# Drosophila melanogaster Frataxin homolog, mitochondrial (fh)

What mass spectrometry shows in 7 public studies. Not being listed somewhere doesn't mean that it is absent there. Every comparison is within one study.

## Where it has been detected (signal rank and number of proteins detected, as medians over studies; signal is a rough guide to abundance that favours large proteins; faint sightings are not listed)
- prepupa  #1900 of 6900 (1 study)
- larva  #2200 of 5000 (1 study)
- flight muscle  #1500 of 2200 (1 study)
- testis  #2800 of 5700 (1 study)
- S2R+ cells  #2500 of 4200 (1 study)
- head  #3100 of 5800 (2 studies, 2800 to 3400)

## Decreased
- dissected guts of adult male Drosophila melanogaster; P. entomophila infection (6 h) vs uninfected: 1.9x (n=5)
- dissected guts of adult male Drosophila melanogaster; P. entomophila infection (16 h) vs uninfected: 2.4x (n=5)
- Drosophila S2R+ cells; Fl(2)d knockdown vs lacZ control knockdown: 2.2x (n=4)